Proteome of cultured human lung endothelial cells (rows 1–567 of 8508)

Endothelial cells isolated from human lung were expanded in culture and lysed whole for label-free proteomics. These untreated cells come from a survey of endothelium across vascular beds, in which each source was also stimulated with interferon-gamma.

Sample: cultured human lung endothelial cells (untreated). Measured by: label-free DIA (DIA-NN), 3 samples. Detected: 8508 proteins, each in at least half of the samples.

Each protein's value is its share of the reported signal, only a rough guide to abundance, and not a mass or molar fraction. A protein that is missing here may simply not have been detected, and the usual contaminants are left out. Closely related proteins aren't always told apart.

* ACTB/ACTG1 [3.3%]
* H2BC12/H2BC12L/H2BC5/… [3.3%]
* H2AX/H2AC21 [2.3%]
* GAPDH [1.9%]
* LGALS1 [1.2%]
* ANXA2 [1.1%]
* PPIAL4H/PPIA [0.93%]
* ACTG1 [0.75%]
* TUBB8B/TUBB4A/TUBB/… [0.67%]
* H4C1 [0.65%]
* AHNAK [0.65%]
* MIF [0.64%]
* H2AC4/H2AC20/H2AC18/… [0.57%]
* PFN1 [0.57%]
* TUBA4A/TUBA1C/TUBA8 [0.55%]
* H3-7 [0.54%]
* S100A6 [0.48%]
* ENO1 [0.46%]
* TGM2 [0.46%]
* TUBA1C [0.45%]
* PKM [0.45%]
* PPIA [0.4%]
* TUBB [0.39%]
* HSPB1 [0.39%]
* LDHA [0.36%]
* TMSB4X [0.35%]
* YWHAZ [0.33%]
* H3C1/H3-3A/H3-4/… [0.33%]
* PSAP [0.32%]
* S100A10 [0.32%]
* RPS27A [0.31%]
* LMNA [0.29%]
* CTSB [0.29%]
* CFL1 [0.29%]
* ALDOA [0.28%]
* ANXA5 [0.27%]
* HSPA8 [0.26%]
* TXNDC5 [0.25%]
* RPL27A [0.25%]
* MYH9 [0.25%]
* MYL6 [0.24%]
* HSP90B1 [0.24%]
* H1-5 [0.24%]
* LAMP2 [0.24%]
* RPL6 [0.24%]
* PTMA [0.24%]
* TPI1 [0.23%]
* P4HB [0.23%]
* TPP1 [0.23%]
* TAGLN2 [0.23%]
* HSPA5 [0.23%]
* HSPE1 [0.23%]
* PRDX1 [0.22%]
* FKBP1A [0.22%]
* RPL4 [0.22%]
* RPS18 [0.21%]
* VAT1 [0.21%]
* FABP5 [0.21%]
* VWF [0.2%]
* PDIA3 [0.2%]
* LAMP1 [0.2%]
* PGK1 [0.2%]
* EEF1A1/EEF1A1P5 [0.19%]
* MYL12B/MYL12A [0.19%]
* HNRNPA2B1 [0.18%]
* TUBAL3/TUBA4A/TUBA1C/… [0.18%]
* RPL23A [0.18%]
* RTN4 [0.18%]
* PRDX6 [0.18%]
* RPS3A [0.17%]
* MSN [0.17%]
* FN1 [0.17%]
* GSTO1 [0.17%]
* CLIC1 [0.17%]
* EEF2 [0.17%]
* RPS9 [0.16%]
* CALR [0.16%]
* RPS6 [0.16%]
* ATP5F1A [0.16%]
* RHOC/RHOA [0.16%]
* VCP [0.16%]
* MYL9 [0.16%]
* HNRNPK [0.16%]
* PGAM2/PGAM1 [0.15%]
* RPS13 [0.15%]
* RPS8 [0.15%]
* LDHB [0.15%]
* HSP90AB1 [0.15%]
* RPL18 [0.15%]
* RAN [0.15%]
* CS [0.14%]
* GSTP1 [0.14%]
* H1-4/H1-3/H1-2 [0.14%]
* CTSD [0.14%]
* THBS1 [0.13%]
* RPL12 [0.13%]
* TMSB10 [0.13%]
* UCHL1 [0.13%]
* WDR1 [0.13%]
* PTGES3 [0.13%]
* FLNB [0.13%]
* SRSF3 [0.13%]
* ARHGDIA [0.13%]
* RPS25 [0.13%]
* TUBB6 [0.12%]
* FLNA [0.12%]
* PPIB [0.12%]
* HSPD1 [0.12%]
* TKT [0.12%]
* MVP [0.12%]
* NPM1 [0.12%]
* RPL26/RPL26L1 [0.12%]
* CCT8 [0.12%]
* TPM3 [0.12%]
* RPL13 [0.11%]
* MDH2 [0.11%]
* RPL36 [0.11%]
* PGAM1 [0.11%]
* RPS4Y1/RPS4X/RPS4Y2 [0.11%]
* ATP5F1B [0.11%]
* EEF1G [0.11%]
* PGD [0.11%]
* RCN1 [0.11%]
* CD59 [0.11%]
* RPSA [0.11%]
* RPL27 [0.11%]
* ITGB1 [0.11%]
* RPLP2 [0.11%]
* HNRNPU [0.11%]
* SH3BGRL3 [0.11%]
* TALDO1 [0.11%]
* PRCP [0.11%]
* ACTN1 [0.11%]
* RPS14 [0.11%]
* CANX [0.11%]
* RPL34 [0.11%]
* HNRNPD [0.1%]
* TPM4 [0.1%]
* RPS3 [0.1%]
* NCL [0.1%]
* TUBA3E [0.1%]
* CAP1 [0.1%]
* EEF1D [0.1%]
* EIF5A/EIF5A2 [0.1%]
* ANXA1 [0.1%]
* ANXA6 [0.1%]
* HNRNPM [0.1%]
* PDIA6 [0.1%]
* MCAM [0.099%]
* CAVIN2 [0.099%]
* HNRNPC [0.099%]
* ABR [0.099%]
* S100A11 [0.098%]
* RPS16 [0.098%]
* PLS3 [0.097%]
* NAMPT [0.097%]
* SLC25A5 [0.096%]
* PLEC [0.095%]
* RPL7 [0.095%]
* SET [0.095%]
* SERPINH1 [0.095%]
* FSCN1 [0.094%]
* RPL23 [0.094%]
* RPL10A [0.094%]
* CKAP4 [0.094%]
* RPL24 [0.094%]
* RPL10 [0.093%]
* PRDX5 [0.093%]
* RPL35 [0.092%]
* RPS2 [0.092%]
* RPL19 [0.092%]
* ACTR3 [0.091%]
* RPL22 [0.091%]
* PDIA4 [0.091%]
* PTMS [0.089%]
* RPS15A [0.089%]
* RPS4X [0.089%]
* ITGA5 [0.089%]
* GPI [0.088%]
* RPS5 [0.088%]
* ANPEP [0.088%]
* RPLP0 [0.088%]
* FAU [0.088%]
* VDAC1 [0.087%]
* PDLIM1 [0.087%]
* RPLP1 [0.087%]
* PCBP1 [0.086%]
* EEF1B2 [0.086%]
* SRI [0.085%]
* SLC25A3 [0.085%]
* ILF3 [0.085%]
* SOD1 [0.085%]
* CALM1/CALM2/CALM3 [0.085%]
* CLTC [0.084%]
* UBE2I [0.084%]
* RPL7A [0.082%]
* RNH1 [0.082%]
* HSPG2 [0.082%]
* ACTR2 [0.081%]
* RPL35A [0.08%]
* RPS20 [0.08%]
* XPNPEP3 [0.08%]
* HNRNPA1/HNRNPA1L2 [0.08%]
* CAVIN1 [0.079%]
* RPL8 [0.079%]
* RPL17 [0.078%]
* HSP90AA1 [0.078%]
* SFN [0.078%]
* RPL14 [0.077%]
* GANAB [0.077%]
* RPS19 [0.077%]
* NQO1 [0.077%]
* RAP1A [0.076%]
* EHD2 [0.076%]
* RPL29 [0.076%]
* CALU [0.076%]
* UBA1 [0.075%]
* MT-CO2 [0.075%]
* PAFAH1B2 [0.075%]
* RPS10 [0.074%]
* FABP4 [0.073%]
* ARPC4 [0.073%]
* RPL31 [0.072%]
* RPL21 [0.072%]
* PRKCSH [0.072%]
* CD63 [0.072%]
* CAV1 [0.071%]
* ZYX [0.071%]
* TRIM28 [0.071%]
* HSPA6 [0.071%]
* RPL9 [0.07%]
* GPX1 [0.07%]
* CDC37 [0.07%]
* SERPINE1 [0.07%]
* HMGA1 [0.069%]
* RPS12 [0.069%]
* ACTN4 [0.068%]
* STIP1 [0.067%]
* PNP [0.067%]
* CD9 [0.067%]
* HNRNPH1 [0.067%]
* TLN1 [0.067%]
* RPS26 [0.065%]
* XRCC5 [0.065%]
* SLC25A6 [0.065%]
* STMN1 [0.065%]
* RPL32 [0.064%]
* HINT1 [0.064%]
* ARPC3 [0.064%]
* RACK1 [0.064%]
* ICAM2 [0.064%]
* DBI [0.063%]
* GDI2 [0.063%]
* HSPA9 [0.063%]
* RPL39/RPL39P5 [0.063%]
* RPL13A [0.062%]
* PARK7 [0.062%]
* ATP5ME [0.062%]
* ARHGDIB [0.062%]
* GNS [0.062%]
* LASP1 [0.061%]
* MACROH2A1 [0.061%]
* PHB1 [0.061%]
* NES [0.06%]
* DPYSL2 [0.06%]
* LRRC59 [0.06%]
* PSMA1 [0.059%]
* RPL3 [0.059%]
* GNAI2 [0.059%]
* YWHAE [0.059%]
* HMGB1 [0.059%]
* RPS28 [0.058%]
* MDH1 [0.058%]
* CTSC [0.058%]
* RPS27/RPS27L [0.058%]
* HNRNPA3 [0.057%]
* CLIC4 [0.057%]
* PCBP3/PCBP1/PCBP2 [0.057%]
* RAC3/RAC1 [0.057%]
* CCT3 [0.057%]
* PECAM1 [0.057%]
* RPS21 [0.056%]
* ANP32A [0.056%]
* EPPK1/PLEC [0.056%]
* MAP4 [0.056%]
* COX4I1 [0.056%]
* SRSF1 [0.055%]
* RPL38 [0.055%]
* RPS17 [0.055%]
* PRDX2 [0.055%]
* ALG2 [0.055%]
* PHB2 [0.054%]
* H2BC20P/H2BC19P [0.054%]
* NUTF2 [0.054%]
* MMRN1 [0.053%]
* NME2P1/NME2 [0.053%]
* ILVBL [0.053%]
* RPL28 [0.053%]
* DDOST [0.053%]
* TXN [0.053%]
* RAB7A [0.053%]
* ATP5MG [0.052%]
* SFPQ [0.052%]
* RPL11 [0.052%]
* NANS [0.051%]
* PPP2R1A [0.051%]
* CAPN2 [0.051%]
* DYNC1H1 [0.05%]
* SRA1 [0.05%]
* PPA1 [0.05%]
* RPS7 [0.05%]
* EIF4A1 [0.05%]
* KCTD12 [0.05%]
* RPL15 [0.05%]
* PSMA7 [0.05%]
* UBE2V1 [0.05%]
* PSMC1 [0.05%]
* COL18A1 [0.05%]
* PTBP1 [0.049%]
* VCL [0.049%]
* HADHB [0.049%]
* SSR1 [0.049%]
* RPN1 [0.049%]
* ST13 [0.048%]
* SND1 [0.048%]
* ERP29 [0.048%]
* SEPTIN2 [0.048%]
* BANF1 [0.047%]
* LMAN2 [0.046%]
* HYOU1 [0.046%]
* DDT [0.046%]
* RPL18A [0.046%]
* IQGAP1 [0.046%]
* SPARC [0.046%]
* PEBP1 [0.046%]
* GIMAP4 [0.046%]
* CYB5R3 [0.045%]
* SURF4 [0.045%]
* CAPNS1 [0.045%]
* ACLY [0.045%]
* MGST2 [0.045%]
* XRCC6 [0.045%]
* TXNDC17 [0.044%]
* HSPA1L [0.044%]
* PPA2 [0.044%]
* PRXL2A [0.044%]
* CCT5 [0.044%]
* VDAC2 [0.044%]
* TUBB4A/TUBB4B [0.044%]
* ACOT7 [0.043%]
* RAC1 [0.043%]
* STOM [0.043%]
* CAPZA1 [0.043%]
* GLO1 [0.043%]
* UBE2L3 [0.043%]
* SCARB2 [0.043%]
* CMPK1 [0.043%]
* RPL5 [0.043%]
* HTRA1 [0.043%]
* PRDX3 [0.043%]
* UBE2N [0.042%]
* SCP2 [0.042%]
* BCAP31 [0.042%]
* GDF15 [0.042%]
* ARF3/ARF1 [0.042%]
* ARCN1 [0.042%]
* CTTN [0.042%]
* RHOA [0.042%]
* YWHAG [0.041%]
* CDC42 [0.041%]
* SNU13 [0.041%]
* HSPA1A/HSPA1B [0.041%]
* PFKP [0.041%]
* DBN1 [0.041%]
* PSME1 [0.041%]
* CCT2 [0.041%]
* HEXB [0.041%]
* AKR1A1 [0.041%]
* RPS15 [0.041%]
* FKBP10 [0.04%]
* CCT7 [0.04%]
* NME1 [0.04%]
* PSMB2 [0.04%]
* KHDRBS1 [0.04%]
* ARPC2 [0.04%]
* FERMT3 [0.04%]
* PCBP2 [0.04%]
* TCP1 [0.039%]
* LYPLA2 [0.039%]
* FLNC [0.039%]
* ANP32B [0.039%]
* H1-2 [0.039%]
* BSG [0.039%]
* HNRNPDL [0.039%]
* CD44 [0.039%]
* G3BP1 [0.039%]
* CAPZB [0.039%]
* EEA1 [0.039%]
* COPB2 [0.039%]
* KPNB1 [0.038%]
* ARPC1B [0.038%]
* AHCY [0.038%]
* ILF2 [0.038%]
* EZR [0.038%]
* DDX3X/DDX3Y [0.038%]
* ERH [0.038%]
* CORO1C [0.038%]
* DHX9 [0.038%]
* CCT6A [0.037%]
* RAB11A/RAB11B [0.037%]
* EIF6 [0.037%]
* CCT4 [0.037%]
* RPS29 [0.037%]
* MYO1C [0.037%]
* TBCA [0.037%]
* GLRX3 [0.036%]
* RAC2 [0.036%]
* COX5B [0.036%]
* SEC61B [0.036%]
* ATP1A1 [0.036%]
* DPYSL3 [0.036%]
* YWHAB [0.036%]
* RPL30 [0.036%]
* DSTN [0.036%]
* RALA [0.036%]
* GOT2 [0.036%]
* PSMB1 [0.035%]
* CSTB [0.035%]
* OLA1 [0.035%]
* G6PD [0.035%]
* RANBP1 [0.035%]
* GSN [0.035%]
* SEC22B [0.035%]
* ENG [0.035%]
* SSR4 [0.035%]
* BAX [0.035%]
* SRSF7 [0.035%]
* CLTA [0.035%]
* TUFM [0.035%]
* C1QBP [0.035%]
* NONO [0.035%]
* PROCR [0.035%]
* TFPI2 [0.035%]
* RPS11 [0.034%]
* SNRPE [0.034%]
* ETFA [0.034%]
* CD93 [0.034%]
* MTPN [0.034%]
* RAP1B/RAP1A [0.034%]
* PABPC1 [0.034%]
* HNRNPL [0.034%]
* KHSRP [0.034%]
* H2AZ1/H2AZ2 [0.034%]
* HADHA [0.034%]
* COPA [0.034%]
* PDCD6IP [0.034%]
* NAP1L1 [0.034%]
* NEDD8 [0.034%]
* ARF4 [0.034%]
* APMAP [0.034%]
* SPTAN1 [0.033%]
* VAPA [0.033%]
* AHNAK2 [0.033%]
* APRT [0.033%]
* NPC2 [0.033%]
* CSE1L [0.033%]
* SNRPD2 [0.033%]
* TNPO1 [0.033%]
* PRMT1 [0.033%]
* IDH1 [0.033%]
* SEC31A [0.033%]
* COTL1 [0.033%]
* FUS [0.033%]
* LYPLA1 [0.033%]
* PRKDC [0.033%]
* HNRNPUL2 [0.032%]
* FBL [0.032%]
* YWHAQ [0.032%]
* ARPC5 [0.032%]
* DPYSL4 [0.032%]
* EHD4 [0.032%]
* SEPTIN7 [0.032%]
* PEPD [0.032%]
* HHIP [0.032%]
* NACA [0.032%]
* HM13 [0.032%]
* PPP2CB/PPP2CA [0.032%]
* SNRNP70 [0.032%]
* SNX3 [0.031%]
* RBM3 [0.031%]
* PPME1 [0.031%]
* SPTBN1 [0.031%]
* COX6C [0.031%]
* MARCKS [0.031%]
* GLUD1 [0.031%]
* AKR1B1 [0.031%]
* ATP5PO [0.031%]
* HSPA4 [0.031%]
* EIF3K [0.031%]
* WARS1 [0.031%]
* HK1 [0.03%]
* GRN [0.03%]
* CTSZ [0.03%]
* TPT1 [0.03%]
* SUB1 [0.03%]
* VPS26A [0.03%]
* TXNL1 [0.03%]
* AK2 [0.03%]
* PDLIM7 [0.03%]
* HMOX1 [0.03%]
* TOLLIP [0.03%]
* RPS24 [0.029%]
* H2AC20/H2AC18 [0.029%]
* CORO1B [0.029%]
* TPD52L2 [0.029%]
* UGP2 [0.029%]
* RBMX/RBMXL1 [0.029%]
* ATP5PD [0.029%]
* ESD [0.029%]
* S100A13 [0.029%]
* ELAVL1 [0.029%]
* LMNB1 [0.029%]
* GATD3 [0.029%]
* PPP1CB [0.029%]
* RBBP4/RBBP7 [0.029%]
* FUBP1 [0.029%]
* BZW1 [0.028%]
* FASN [0.028%]
* IMPDH2 [0.028%]
* TNS1 [0.028%]
* COPB1 [0.028%]
* CAPZA2 [0.028%]
* FKBP2 [0.028%]
* ATP6V0C [0.028%]
* NT5E [0.028%]
* SERPINB6 [0.028%]
* APEX1 [0.028%]
* PGLS [0.028%]
* DDX5 [0.028%]
* PCNA [0.028%]
* MYOF [0.028%]
* LXN [0.027%]
* MAPK1 [0.027%]
* EWSR1 [0.027%]
* SF3B1 [0.027%]
* ATP5F1C [0.027%]
* SERPINB9 [0.027%]
* ALDH2 [0.027%]
* ACAT1 [0.027%]
* MARS1 [0.027%]
* RTCB [0.027%]
* CLTCL1/CLTC [0.026%]
* ERP44 [0.026%]
* DNAJB4 [0.026%]
* PLIN3 [0.026%]
* EIF4H [0.026%]
* DCTN2 [0.026%]
* FDXR [0.026%]
* ATP5MF [0.026%]
* PSMC4 [0.026%]
* ARL6IP5 [0.026%]
* HNRNPAB [0.026%]
* PODXL [0.026%]
* PAICS [0.026%]
* PAFAH1B1 [0.026%]
* ATP6V0D1 [0.026%]
* RSU1 [0.026%]

The top ranks are held by histones, cytoplasmic actin, vimentin, tubulins and glycolytic enzymes, together with annexin A2, galectin-1 and S100 proteins. Lysosomal proteins such as prosaposin, cathepsin B and LAMP2 are also relatively abundant.